Title: nekl-3 Serine/threonine-protein kinase nekl-3, Caenorhabditis elegans

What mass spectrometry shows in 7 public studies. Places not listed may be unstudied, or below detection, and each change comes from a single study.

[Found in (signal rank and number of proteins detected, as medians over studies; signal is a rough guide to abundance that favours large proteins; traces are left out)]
- L4 larva | #2800 of 6000 (1 study)
- dauer larva | #2000 of 3100 (1 study)
- whole body | #3100 of 5300 (4 studies, 2400 to 3500)
- whole organism | #3100 of 5300 (1 study)

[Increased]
- tif-1A RNAi vs control RNAi at adult day 12 [whole adult Caenorhabditis elegans worms fed E. coli HT115]: quantified only in tif-1A day 12 (n=5)